Whole-cell proteome of Mycobacterium abscessus ATCC 19977 grown in broth [1-537 of 2687]

Mycobacterium abscessus is an environmental mycobacterium and an opportunistic pathogen, frequently found in the airways of people with cystic fibrosis and naturally resistant to many antibiotics. These bacterial cells were grown in drug-free mycobacterial broth and collected by centrifugation. The whole-cell lysate gives a reference for the bacterium's overall protein content.

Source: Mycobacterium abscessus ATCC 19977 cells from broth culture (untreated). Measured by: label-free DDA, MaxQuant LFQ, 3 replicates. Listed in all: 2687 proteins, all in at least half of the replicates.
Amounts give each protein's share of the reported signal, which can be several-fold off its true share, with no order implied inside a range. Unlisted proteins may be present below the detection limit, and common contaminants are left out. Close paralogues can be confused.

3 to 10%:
groEL (Chaperonin GroEL); MAB_0717 (Probable dehydrogenase/reductase).

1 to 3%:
acpP (Acyl carrier protein); groES (Co-chaperonin GroES); MAB_3292c (DNA-binding protein HU homolog); MAB_3467c (18 kDa antigen (HSP 16.7)); rplL (Large ribosomal subunit protein bL12); tuf (Elongation factor Tu).

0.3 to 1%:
atpA (ATP synthase subunit alpha); atpD (ATP synthase subunit beta); dnaK (Chaperone protein DnaK); MAB_0115c (HTH cro/C1-type domain-containing protein); MAB_0126c (Ferritin); MAB_0176 (Antigen 85-A); MAB_0177 (Antigen 85-A/B/C); MAB_0487 (Probable cold shock protein A (CspA)); MAB_1178c (Protein PS1); MAB_1350 (DUF3117 domain-containing protein); MAB_2017 (Cell wall synthesis protein Wag31); MAB_2312 (Usp domain-containing protein); MAB_2373 (Putative mannose-specific lectin); MAB_2736c (Probable macrolide ABC transporter, ATP-binding protein); MAB_2779c (Glyceraldehyde-3-phosphate dehydrogenase); MAB_2824c (Putative integration host factor (MihF)); MAB_3217 (CsbD domain-containing protein); MAB_3362c (Electron transfer flavoprotein alpha-subunit FixB); MAB_3643 (Biotin carboxylase); MAB_3753c (ESAT-6-like protein); MAB_3754c (ESAT-6-like protein); MAB_3835c (Probable coenzyme PQQ synthesis protein E PqqE); MAB_4203 (Putative aldehyde dehydrogenase); rplJ (Large ribosomal subunit protein uL10); rpoA (DNA-directed RNA polymerase subunit alpha).
rpsF (Small ribosomal subunit protein bS6); rpsI (30S ribosomal protein S9); rpsK (Small ribosomal subunit protein uS11); tsf (Elongation factor Ts).

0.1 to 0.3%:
atpFH (ATP synthase subunit b-delta); clpB (Chaperone protein ClpB); clpP (ATP-dependent Clp protease proteolytic subunit); efp (Elongation factor P); eno (Enolase); fabH (Beta-ketoacyl-[acyl-carrier-protein] synthase III); fumC (Fumarate hydratase class II); fusA (Elongation factor G); greA (Transcription elongation factor GreA).
grpE (Protein GrpE); ilvC (Ketol-acid reductoisomerase (NADP(+))); infA (Translation initiation factor IF-1); katG (Catalase-peroxidase); lprG (Lipoarabinomannan carrier protein LprG); MAB_0039c (FHA domain-containing protein); MAB_0118c (Superoxide dismutase); MAB_0179 (Probable fatty-acid-CoA ligase FadD); MAB_0252 (DUF1023 domain-containing protein).
MAB_0343 (Aspartokinase); MAB_0368 (Short-chain dehydrogenase/reductas); MAB_0416c (Putative Crp/Fnr-family transriptional regulator); MAB_0545 (Protein lsr2); MAB_0553c (ABM domain-containing protein); MAB_0567c (Putative lipoprotein lpqE); MAB_0740c (Sulfurtransferase); MAB_0863 (Uncharacterized protein); MAB_0885c (Hypothetical lipoprotein lpqH).
MAB_1026c (DUF1942 domain-containing protein); MAB_1041 (Flavin-nucleotide-binding protein); MAB_1192c (Probable acyl-CoA thiolase); MAB_1196 (Proline-rich antigen (36 kDa antigen)); MAB_1327 (Ferredoxin); MAB_1388c (Probable short-chain dehydrogenase/reductase); MAB_1506c (Enoyl-CoA hydratase 2); MAB_1602 (DUF937 domain-containing protein); MAB_1614 (Uncharacterized protein).
MAB_1915 (Probable fatty-acid-coa ligase FadD); MAB_1925 (MHB domain-containing protein); MAB_1933c (Glutamine synthetase); MAB_1945c (Dihydrolipoamide acetyltransferase component of pyruvate dehydrogenase complex); MAB_1961 (Cytochrome-c oxidase); MAB_1967c (Cytochrome bc1 complex Rieske iron-sulfur subunit); MAB_1969c (Probable cytochrome c oxidase subunit 3); MAB_2403 (FHA domain-containing protein); MAB_2489 (UspA domain-containing protein).
MAB_2570c (Probable membrane protein, MmpL family); MAB_2722c (Enoyl-[acyl-carrier-protein] reductase); MAB_2726c (MoxR family ATPase); MAB_2730 (Aconitate hydratase); MAB_2759 (Transketolase); MAB_3005c (dUTPase); MAB_3354 (Probable acyl-[acyl-carrier protein] desaturase DesA1); MAB_3363c (Electron transfer flavoprotein beta-subunit FixA); MAB_3403c (DUF3349 domain-containing protein).
MAB_3528c (ATP-binding protein); MAB_3631 (Probable propionyl-CoA carboxylase beta chain 5 AccD5); MAB_3834c (Possible L-lactate dehydrogenase (Cytochrome) LldD1); MAB_3897c (Enoyl-CoA hydratase 2); MAB_4083c (Heparin-binding hemagglutinin (Adhesin)); MAB_4095c (Isocitrate lyase); MAB_4100c (MbtH-like protein); MAB_4184c (Superoxide dismutase); MAB_4207 (4-aminobutyrate aminotransferase (GabT)).
MAB_4208 (Putative succinate-semialdehyde dehydrogenase); MAB_4408c (Alkyl hydroperoxide reductase C); MAB_4420 (Uncharacterized protein); MAB_4443 (Probable 3-oxoacyl-[acyl-carrier protein] reductase); MAB_4495 (Uncharacterized protein); MAB_4532c (N-acetyltransferase Eis); MAB_4608 (3-oxoacyl-[acyl-carrier-protein] synthase 1 KasA); MAB_4610c (O-methyltransferase-like); MAB_4898c (Single-stranded DNA-binding protein).
MAB_4924 (Proline-rich 28 kDa antigen); MAB_4941 (Thioredoxin); mscL (Large-conductance mechanosensitive channel); murG (UDP-N-acetylglucosamine--N-acetylmuramyl-(pentapeptide) pyrophosphoryl-undecaprenol N-acetylglucosamine transferase); nusG (Transcription termination/antitermination protein NusG); pdxS (Pyridoxal 5-phosphate synthase subunit PdxS); pnp (Polyribonucleotide nucleotidyltransferase); ppa (Inorganic pyrophosphatase); prs (Ribose-phosphate pyrophosphokinase).
rplA (Large ribosomal subunit protein uL1); rplB (Large ribosomal subunit protein uL2); rplC (50S ribosomal protein L3); rplD (50S ribosomal protein L4); rplE (Large ribosomal subunit protein uL5); rplF (Large ribosomal subunit protein uL6); rplI (Large ribosomal subunit protein bL9); rplK (Large ribosomal subunit protein uL11); rplM (Large ribosomal subunit protein uL13).
rplN (Large ribosomal subunit protein uL14); rplO (Large ribosomal subunit protein uL15); rplP (Large ribosomal subunit protein uL16); rplQ (Large ribosomal subunit protein bL17); rplR (50S ribosomal protein L18); rplS (Large ribosomal subunit protein bL19); rplT (Large ribosomal subunit protein bL20); rplU (Large ribosomal subunit protein bL21); rplV (Large ribosomal subunit protein uL22).
rplW (Large ribosomal subunit protein uL23); rplX (Large ribosomal subunit protein uL24); rplY (50S ribosomal protein L25); rpmA (Large ribosomal subunit protein bL27); rpmB (50S ribosomal protein L28); rpmC (Large ribosomal subunit protein uL29); rpmD (Large ribosomal subunit protein uL30); rpmE (Large ribosomal subunit protein bL31); rpmG2 (Large ribosomal subunit protein bL33B).
rpmJ (Large ribosomal subunit protein bL36); rpoB (DNA-directed RNA polymerase subunit beta); rpoC (DNA-directed RNA polymerase subunit beta'); rpsA (30S ribosomal protein S1); rpsB (Small ribosomal subunit protein uS2); rpsC (Small ribosomal subunit protein uS3); rpsD (Small ribosomal subunit protein uS4); rpsE (Small ribosomal subunit protein uS5); rpsG (Small ribosomal subunit protein uS7).
rpsH (30S ribosomal protein S8); rpsJ (Small ribosomal subunit protein uS10); rpsL (Small ribosomal subunit protein uS12); rpsM (Small ribosomal subunit protein uS13); rpsO (Small ribosomal subunit protein uS15); rpsP (Small ribosomal subunit protein bS16); rpsQ (30S ribosomal protein S17); rpsR.1 (30S ribosomal protein S18); rpsS (Small ribosomal subunit protein uS19).
rpsT (Small ribosomal subunit protein bS20); sucC (Succinate--CoA ligase [ADP-forming] subunit beta); sucD (Succinate--CoA ligase); tig (Trigger factor); tpx (Thiol peroxidase).

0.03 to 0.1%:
acsA (Acetyl-coenzyme A synthetase); adk (Adenylate kinase); ahcY (Adenosylhomocysteinase); alaS (Alanine--tRNA ligase); argC (N-acetyl-gamma-glutamyl-phosphate reductase); argG (Argininosuccinate synthase); argH (Argininosuccinate lyase); argJ (Arginine biosynthesis bifunctional protein ArgJ); asd (Aspartate-semialdehyde dehydrogenase); atpC (ATP synthase epsilon chain); atpF (ATP synthase subunit b); atpG (ATP synthase gamma chain); car (Carboxylic acid reductase); carB (Carbamoyl-phosphate synthase large chain); cobQ (Cobyric acid synthase); cwsA (Cell wall synthesis protein CwsA); dapA (4-hydroxy-tetrahydrodipicolinate synthase); dapD (2,3,4,5-tetrahydropyridine-2,6-dicarboxylate N-succinyltransferase); deaD (ATP-dependent RNA helicase DeaD); dnaJ (Chaperone protein DnaJ); dnaN (Beta sliding clamp); ettA (Energy-dependent translational throttle protein EttA); ffh (Signal recognition particle protein); fgd (F420-dependent glucose-6-phosphate dehydrogenase); folD (Bifunctional protein FolD); frr (Ribosome-recycling factor); ftsE (Cell division ATP-binding protein FtsE); ftsZ (Cell division protein FtsZ); gatA (Glutamyl-tRNA(Gln) amidotransferase subunit A).
gatB (Aspartyl/glutamyl-tRNA(Asn/Gln) amidotransferase subunit B); gcvH (Glycine cleavage system H protein); gcvT (Aminomethyltransferase); glcB (Malate synthase G); gltX (Glutamate--tRNA ligase); glyA (Serine hydroxymethyltransferase); glyQS (Glycine--tRNA ligase); gnD (6-phosphogluconate dehydrogenase Gnd); gpmA (2,3-bisphosphoglycerate-dependent phosphoglycerate mutase); guaB (Inosine-5-monophosphate dehydrogenase); gyrA (DNA gyrase subunit A); gyrB (DNA gyrase subunit B); hisC (Histidinol-phosphate aminotransferase); hisD (Histidinol dehydrogenase); hisE (Phosphoribosyl-ATP pyrophosphatase); hisG (ATP phosphoribosyltransferase); htm (2-heptyl-1-hydroxyquinolin-4(1H)-one methyltransferase); ilvD (Dihydroxy-acid dehydratase); infB (Translation initiation factor IF-2); khpA (RNA-binding protein KhpA); leuA (2-isopropylmalate synthase); leuB (3-isopropylmalate dehydrogenase); MAB_0025 (Peptidyl-prolyl cis-trans isomerase); MAB_0037c (Possible serine/threonine phosphatase Ppp); MAB_0065c (Probable acyl-CoA dehydrogenase (FadE)); MAB_0072c (Putative short chain dehydrogenase/reductase); MAB_0103 (Probable monooxygenase EthA); MAB_0111c (Uncharacterized protein); MAB_0127c (Ferritin).
MAB_0149c (PE domain-containing protein); MAB_0165 (Putative acyltransferase); MAB_0175 (Antigen 85-C); MAB_0180 (Polyketide synthase PKS13); MAB_0181 (Propionyl-CoA carboxylase, beta subunit (PccB)); MAB_0191c (Putative short chain dehydrogenase/reductase); MAB_0204c (Bacterial proteasome activator); MAB_0218c (PCLP domain-containing protein); MAB_0305 (Putative aminotransferase); MAB_0317 (Polyketide cyclase / dehydrase and lipid transport); MAB_0319 (Nucleoid-associated protein MAB_0319); MAB_0347 (Cell division control protein 48 CDC48); MAB_0351 (Catalase); MAB_0357c (CHAT domain-containing protein); MAB_0405c (Secreted protein); MAB_0423c (Conserved hypothetical membrane protein); MAB_0438c (DUF5343 domain-containing protein); MAB_0503 (Probable UDP-glucose 4-epimerase GalE1); MAB_0525c (Probable conserved lipoprotein LpqG); MAB_0546 (Probable ATP-dependent Clp protease ATP-binding subunit); MAB_0568 (Putative CarD-like transcriptional regulator); MAB_0600 (Probable acetyl-CoA acetyltransferase FadA); MAB_0676c (Hypothetical HIT-like (Histidine triad) protein); MAB_0687 (Adenylosuccinate lyase); MAB_0699c (Probable 29 kDa antigen CFP29 (Bacteriocin CFP29)); MAB_0701 (M18 family aminopeptidase); MAB_0703c (MDMPI_N domain-containing protein); MAB_0739c (DUF1416 domain-containing protein); MAB_0754c (Probable fatty acid desaturase).
MAB_0763c (Probable oxidoreductase); MAB_0768 (AB hydrolase-1 domain-containing protein); MAB_0850 (Probable acyl-coa thiolase FadA); MAB_0851 (3-hydroxyacyl-CoA dehydrogenase); MAB_0872 (Probable cold shock-like protein B CspB); MAB_0899c (Possible ethyl tert-butyl ether degradation protein EthD); MAB_0900c (Enoyl-CoA hydratase 2); MAB_0944 (Citrate synthase); MAB_0954 (Peptidyl-prolyl cis-trans isomerase); MAB_0956c (Probable transcriptional regulatory protein PrrA); MAB_0959 (Probable enoyl-CoA hydratase/isomerase); MAB_0972 (Putative aldehyde dehydrogenase); MAB_0981c (Possible enoyl-CoA hydratase/isomerase); MAB_1003c (Uncharacterized protein); MAB_1008c (Putative MCE family protein); MAB_1040 (PPK2 domain-containing protein); MAB_1052c (Uncharacterized protein); MAB_1079 (Putative molybdopterin biosynthesis protein); MAB_1086 (UTP--glucose-1-phosphate uridylyltransferase); MAB_1099c (DGQHR domain-containing protein); MAB_1125c (Hypothetical acetyltransferase, GNAT family); MAB_1140 (Putative polyketide synthase Pks16); MAB_1144c (Probable short-chain dehydrogenase/reductase); MAB_1158 (Putative transcriptional regulator, MazG family); MAB_1180c (Transmembrane protein); MAB_1185c (Probable enoyl-CoA hydratase); MAB_1187c (Probable enoyl-CoA hydratase); MAB_1190 (Transmembrane protein); MAB_1195 (Cystathionine beta-synthase).
MAB_1219 (Probable short-chain dehydrogenase/reductase); MAB_1237 (Possible acyl-[acyl-carrier protein] desaturase DesA2); MAB_1251c (Fructose-1,6-bisphosphatase); MAB_1298c (FHA domain-containing protein); MAB_1361c (Putative O-methyltransferase MAB_1361c); MAB_1364 (Probable serine protease HtrA); MAB_1371 (Conserved hypothetical transmembrane protein); MAB_1384 (Probable malate dehydrogenase); MAB_1393c (Multifunctional 2-oxoglutarate metabolism enzyme); MAB_1416 (Putative lipoprotein LprB); MAB_1435 (Homoserine dehydrogenase); MAB_1436 (Threonine synthase); MAB_1463 (Probable acetyl-CoA acetyltransferase FadA); MAB_1479 (Possible thiamineS); MAB_1512 (Enoyl-CoA hydratase 2); MAB_1516 (DUF3618 domain-containing protein); MAB_1534 (DUF853 domain-containing protein); MAB_1537c (Putative short chain dehydrogenase/reductase); MAB_1543 (DUF732 domain-containing protein); MAB_1569 (DUF5130 domain-containing protein); MAB_1571c (Aminopeptidase N); MAB_1572 (DSBA domain-containing protein); MAB_1574 (Ribose-5-phosphate isomerase B); MAB_1586c (Uncharacterized protein); MAB_1594 (Probable ferredoxin oxidoreductase, alpha subunit); MAB_1595 (Probable ferredoxin oxidoreductase, beta subunit); MAB_1607 (Possible ribonuclease E Rne); MAB_1638 (Putative TetR-family transcriptional regulator); MAB_1703 (Probable aminotransferase).
MAB_1711c (DUF5642 domain-containing protein); MAB_1876c (Probable propionyl-CoA carboxylase beta chain 6); MAB_1877c (3-oxoacyl-[acyl-carrier-protein] synthase 1 KasA); MAB_1879c (Putative malonyl CoA-ACP transacylase FabD); MAB_1884c (Pyruvate dehydrogenase E1 component); MAB_1886 (DUF3052 domain-containing protein); MAB_1887 (Probable peroxiredoxin (Thioredoxin reductase) AhpE); MAB_1920 (Glutamine synthetase); MAB_1922 (MHB domain-containing protein); MAB_1932c (Probable chaperone protein HchA (Hsp31)); MAB_1940c (Integral membrane protein); MAB_1950 (Branched-chain-amino-acid aminotransferase); MAB_1957 (Fe-S_biosyn domain-containing protein); MAB_1959 (Probable adenosine kinase CbhK); MAB_1966c (Cytochrome bc1 complex cytochrome b subunit); MAB_1968c (Cytochrome bc1 complex cytochrome c subunit); MAB_1978c (Probable long-chain-fatty-acid--CoA ligase FadD); MAB_1981 (Cyclase); MAB_1987 (Phospho-2-dehydro-3-deoxyheptonate aldolase); MAB_2018 (Transmembrane protein); MAB_2065c (Probable acyl-CoA dehydrogenase FadE); MAB_2083 (SCP2 domain-containing protein); MAB_2103 (YbhB/YbcL family Raf kinase inhibitor-like protein); MAB_2160c (Putative lipoprotein LppK); MAB_2182c (Hypothetical glycosyl transferase); MAB_2190 (DUF4333 domain-containing protein); MAB_2193c (Putative_PNPOx domain-containing protein); MAB_2207 (Possible polyprenol phosphate mannosyl transferase 1 (Ppm1)); MAB_2221 (Putative pyridoxamine 5-phosphate oxidase-related protein).
MAB_2232c (Putative FtsK/SpoIIIE family protein); MAB_2303 (Putative membrane protein, MmpL); MAB_2304c (DUF5078 domain-containing protein); MAB_2321 (Translation initiation factor IF-3); MAB_2361 (DNA repair protein RecN); MAB_2405 (BFN domain-containing protein); MAB_2408c (von Willebrand factor, type A); MAB_2413c (6-phosphogluconate dehydrogenase, decarboxylating); MAB_2420c (PknH_C domain-containing protein); MAB_2421c (PknH_C domain-containing protein); MAB_2422c (PknH_C domain-containing protein); MAB_2429c (Probable NADH dehydrogenase (NDH)); MAB_2432c (Putative short chain dehydrogenase/reductase); MAB_2436 (Alanine and proline-rich secreted protein Apa); MAB_2473c (N-acetyltransferase domain-containing protein); MAB_2626c (Putative ABC transporter/extracellular ligand-binding receptor); MAB_2627c (Possible two-component response regulatory protein); MAB_2639c (Pyruvate kinase); MAB_2672c (Nicotinate-nucleotide diphosphorylase (carboxylating)); MAB_2692c (Nitroreductase); MAB_2696c (DNA-directed DNA polymerase); MAB_2718c (PHB domain-containing protein); MAB_2723c (3-oxoacyl-[ACP] reductase (MabA)); MAB_2737c (Probable enoyl-CoA hydratase/isomerase); MAB_2739c (Thioredoxin); MAB_2747c (Probable conserved ABC transporter, ATP-binding protein); MAB_2756c (Uncharacterized protein); MAB_2762 (Putative OxpP cycle protein OpcA); MAB_2765 (Putative L-carnitine dehydratase).
MAB_2814 (Probable lipase LipH); MAB_2845 (Probable trans-aconitate methyltransferase); MAB_2854c (DUF3097 domain-containing protein); MAB_2874 (Probable peptidyl-prolyl cis-trans isomerase); MAB_2888c (Probable transcriptional regulatory protein MAB_2888c); MAB_2929c (Uricase); MAB_2973c (Putative methyltransferase); MAB_2984c (Putative chlorite dismutase); MAB_3029 (Iron-dependent repressor IdeR); MAB_3040c (Probable acyl-CoA dehydrogenase); MAB_3046 (DNA repair ATPase); MAB_3067c (35 kDa protein); MAB_3080 (Putative antibiotic biosynthesis monooxygenase); MAB_3139c (Polyketide cyclase / dehydrase and lipid transport); MAB_3211c (Carbonic anhydrase); MAB_3221c (DUF2469 family protein); MAB_3239c (Probable nitrogen regulatory protein P-II); MAB_3243 (Soluble secreted antigen MPT53); MAB_3258c (Cell division initiation protein); MAB_3261c (Probable lipoprotein LpqH); MAB_3269c (Thioredoxin-like_fold domain-containing protein); MAB_3299c (2-hydroxyhepta-2,4-diene-1,7-dioate isomerase); MAB_3304c (D-3-phosphoglycerate dehydrogenase); MAB_3322c (Acetolactate synthase small subunit); MAB_3323c (Acetolactate synthase); MAB_3388c (Phosphoserine phosphatase); MAB_3389c (Cytochrome c oxidase subunit 1); MAB_3400 (NADP-dependent alcohol dehydrogenase C); MAB_3404c (Ribonucleoside-diphosphate reductase subunit beta).
MAB_3408c (Maleylpyruvate isomerase family mycothiol-dependent enzyme); MAB_3413c (Ribonucleoside-diphosphate reductase); MAB_3470c (Acetolactate synthase); MAB_3474c (Cell division protein FtsX); MAB_3481 (Probable acyl-CoA dehydrogenase FadE); MAB_3486 (Probable acyl-CoA dehydrogenase); MAB_3487 (Probable acyl-CoA dehydrogenase); MAB_3488 (Secreted protein); MAB_3495 (MHB domain-containing protein); MAB_3498c (UPF0182 protein MAB_3498c); MAB_3506c (Putative short-chain dehydrogenase/reductase); MAB_3525c (Possible molybdenum cofactor biosynthesis protein MoeB1); MAB_3531 (Probable ATP-dependent DEAD-box RNA helicase); MAB_3542c (zf-HC2 domain-containing protein); MAB_3591c (DNA-binding response regulator MtrA); MAB_3593 (Possible Mg2+ transport P-type ATPase C MgtC); MAB_3611c (Putative sugar-phosphate nucleotidyl transferase); MAB_3618c (Probable acyl-CoA dehydrogenase FadE); MAB_3626c (Biotin--[biotin carboxyl-carrier protein] ligase); MAB_3632 (Uncharacterized protein); MAB_3655c (Glycerol-3-phosphate dehydrogenase); MAB_3669 (Primosomal protein); MAB_3673 (Probable succinate dehydrogenase (Cytochrome b-556 subunit) SdhC); MAB_3674 (Probable succinate dehydrogenase, hydrophobic membrane anchor protein SdhD); MAB_3675 (Succinate dehydrogenase flavoprotein subunit); MAB_3676 (Probable succinate dehydrogenase (Iron-sulphur protein) SdhB); MAB_3686c (Isocitrate dehydrogenase); MAB_3687 (Probable o-acetylhomoserine sulfhydrylase MetC (Homocysteine synthase)); MAB_3693c (Possible oxidoreductase).
MAB_3720c (Putative inosine-5-monophosphate dehydrognase GuaB3); MAB_3757 (EccD domain-containing protein); MAB_3759c (Type VII secretion protein EccB); MAB_3777 (Band 7 protein); MAB_3778 (Bac_luciferase domain-containing protein); MAB_3801c (VCBS repeat-containing protein); MAB_3871c (Possible ribonucleotide ABC transporter,ATP-binding); MAB_3890c (Probable histidine kinase response regulator); MAB_3891c (Probable transcriptional regulator, LuxR family); MAB_3896c (UPF0336 protein MAB_3896c); MAB_3898c (UPF0336 protein MAB_3898c); MAB_3902c (Uncharacterized protein); MAB_3903 (NAD(P)H nitroreductase acg); MAB_3912 (Nucleotide-binding protein MAB_3912); MAB_3937 (Uncharacterized protein); MAB_3972c (CbiA domain-containing protein); MAB_3980 (Peptidase); MAB_3998 (DUF1254 domain-containing protein); MAB_3999 (MHB domain-containing protein); MAB_4047c (Sensory transduction protein RegX3); MAB_4067 (DUF2505 domain-containing protein); MAB_4088c (Possible mycolic acid synthase UmaA1); MAB_4094c (Probable 3-hydroxybutyryl-CoA dehydrogenase); MAB_4105c (Methyltransferase MtfD); MAB_4108c (Methyltransferase MtfB); MAB_4111c (Putative epimerase/dehydratase); MAB_4114 (Low molecular weight T-cell antigen); MAB_4127c (Dihydrolipoyl dehydrogenase); MAB_4128c (Transmembrane protein).
MAB_4136c (Aldehyde dehydrogenase); MAB_4144 (Uncharacterized protein); MAB_4204 (Amine oxidase); MAB_4205 (UspA domain-containing protein); MAB_4254c (Fructose-bisphosphate aldolase); MAB_4291 (Proline rich protein); MAB_4293 (Putative Fe-S oxidoreductase); MAB_4294 (Probable aspartate aminotransferase AspC); MAB_4324c (Putative acetyltransferase, GNAT); MAB_4390 (Putative ABC transporter, periplasmic substrate-binding); MAB_4395 (Aminoglycoside 2-N-acetyltransferase); MAB_4421 (Putative succinate dehydrogenase); MAB_4422 (Putative succinate dehydrogenase, flavoprotein subunit); MAB_4423 (Putative succinate dehydrogenase, iron-sulfur subunit); MAB_4437 (Probable acyl-CoA dehydrogenase FadE); MAB_4442c (Probable acetyl-CoA acyltransferase); MAB_4474 (DUF3068 domain-containing protein); MAB_4508 (Putative membrane protein, MmpL); MAB_4528c (MHB domain-containing protein); MAB_4542c (Regulated in copper repressor); MAB_4543c (DUF305 domain-containing protein); MAB_4572c (Polyketide_cyc domain-containing protein); MAB_4588c (Probable enoyl-CoA hydratase/isomerase); MAB_4593c (Mce associated membrane protein); MAB_4595c (Putative Mce family protein); MAB_4604c (Putative short-chain dehydrogenase/reductase); MAB_4657c (Putative short-chain dehydrogenase/reductase); MAB_4715c (Putative_PNPOx domain-containing protein); MAB_4907 (Myo-inositol-1-phosphate synthase).
MAB_4937 (Integral membrane protein MviN); MAB_4940 (Thioredoxin reductase); MAB_4949c (Probable chromosome partitioning protein ParB); MAB_4952c (R3H domain-containing protein); metG (Methionine--tRNA ligase); metK (S-adenosylmethionine synthase); miaB (tRNA-2-methylthio-N(6)-dimethylallyladenosine synthase); mntH (Divalent metal cation transporter MntH); mpa (Proteasome-associated ATPase); mqo (Probable malate:quinone oxidoreductase); nusA (Transcription termination/antitermination protein NusA); orn (Oligoribonuclease); pckG (Phosphoenolpyruvate carboxykinase); pepA (Probable cytosol aminopeptidase); pgk (Phosphoglycerate kinase); pgl (6-phosphogluconolactonase); prcB (Proteasome subunit beta); priA (Phosphoribosyl isomerase A); pup (Prokaryotic ubiquitin-like protein Pup); purA (Adenylosuccinate synthetase); purD (Phosphoribosylamine--glycine ligase); purL (Phosphoribosylformylglycinamidine synthase subunit PurL); purM (Phosphoribosylformylglycinamidine cyclo-ligase); purQ (Phosphoribosylformylglycinamidine synthase subunit PurQ); purS (Phosphoribosylformylglycinamidine synthase subunit PurS); pyrG (CTP synthase); pyrH (Uridylate kinase); rbpA (RNA polymerase-binding protein RbpA); rho (Transcription termination factor Rho).
ribBA (Riboflavin biosynthesis protein RibBA); ribH (6,7-dimethyl-8-ribityllumazine synthase); rpmF (Large ribosomal subunit protein bL32); rpoZ (DNA-directed RNA polymerase subunit omega); rpsZ (Small ribosomal subunit protein uS14B); ruvB (Holliday junction ATP-dependent DNA helicase RuvB); secD (Protein translocase subunit SecD); secE (Protein translocase subunit SecE); secF (Protein-export membrane protein SecF); secY (Protein translocase subunit SecY); serC (Phosphoserine aminotransferase); serS (Serine--tRNA ligase); sigA (RNA polymerase sigma factor SigA); tal (Transaldolase); thrS (Threonine--tRNA ligase); topA (DNA topoisomerase 1); tpiA (Triosephosphate isomerase); trpC (Indole-3-glycerol phosphate synthase); trpS (Tryptophan--tRNA ligase); valS (Valine--tRNA ligase); zwf (Glucose-6-phosphate 1-dehydrogenase).

The chaperonins GroEL and GroES, the nucleoid protein HU, elongation factor Tu and acyl carrier protein are among the most abundant proteins, a familiar pattern for a growing bacterium. Stress-related proteins such as the 18 kDa small heat-shock antigen and a cold-shock protein also rank high. So do secreted antigens, including antigen 85 and ESAT-6-like proteins.